Gallus gallus PCBP2 – Poly(rC) binding protein 2 [A0A8V1A118]

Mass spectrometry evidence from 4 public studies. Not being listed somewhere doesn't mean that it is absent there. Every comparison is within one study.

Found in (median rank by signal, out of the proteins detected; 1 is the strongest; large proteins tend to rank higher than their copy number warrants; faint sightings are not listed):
DT40 cells  no. 63 of 4100 (1 study)
brain  no. 93 of 6300 (1 study)
liver  no. 300 of 5300 (1 study)
embryonic fibroblasts  no. 290 of 2300 (1 study)

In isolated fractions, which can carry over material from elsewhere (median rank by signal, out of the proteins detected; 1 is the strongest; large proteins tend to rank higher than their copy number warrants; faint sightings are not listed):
DT40 cells, chromatin  no. 54 of 4200 (1 study)